Sgt (LD24721p) in Drosophila melanogaster [Q9VJD4]

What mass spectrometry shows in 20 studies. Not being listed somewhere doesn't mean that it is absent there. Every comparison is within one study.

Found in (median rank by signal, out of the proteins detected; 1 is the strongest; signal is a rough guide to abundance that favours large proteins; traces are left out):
  S2R+ cells  no. 270 of 4200 (1 study)
  S2 cells (Drosophila melanogaster with Cricket paralysis virus)  no. 160 of 1400 (1 study)
  S2 cells  no. 160 of 1400 (1 study)
  testis  no. 520 of 5700 (1 study)
  embryo  no. 340 of 1600 (1 study)
  prepupa  no. 920 of 6900 (1 study)
  larva  no. 980 of 5100 (2 studies, 800 to 1200)
  male accessory gland  no. 530 of 1500 (1 study)
  flight muscle  no. 780 of 2200 (1 study)
  head  no. 1400 of 5300 (3 studies, 1300 to 2400)
  whole body  no. 1100 of 3100 (3 studies, 820 to 1500)
  midgut  no. 1100 of 2400 (1 study)

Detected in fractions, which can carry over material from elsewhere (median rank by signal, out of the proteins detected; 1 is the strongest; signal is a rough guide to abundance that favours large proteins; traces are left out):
  L2-4 cells, cytoplasm  no. 230 of 3300 (1 study)
  L2-4 cells, membranes  no. 360 of 3900 (1 study)
  brain, mitochondria  no. 470 of 2000 (1 study)
  S2 cells, lipid droplets  no. 700 of 4100 (1 study)
  L2-4 cells, soluble nuclear extract  no. 690 of 3800 (1 study)
  Kc167 cells, nucleus  no. 880 of 3600 (1 study)
  L2-4 cells, chromatin  no. 870 of 3400 (1 study)
  L2-4 cells, final pellet  no. 880 of 3300 (1 study)

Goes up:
  P. entomophila infection (16 h) vs uninfected [dissected guts of adult female Drosophila melanogaster]: 1.8-fold (n=5)
  Fl(2)d knockdown vs lacZ control knockdown [Drosophila S2R+ cells]: 1.5-fold (n=4)

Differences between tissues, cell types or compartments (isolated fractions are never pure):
  jump muscle vs flight muscle [Drosophila melanogaster]: 1.4-fold higher (n=2)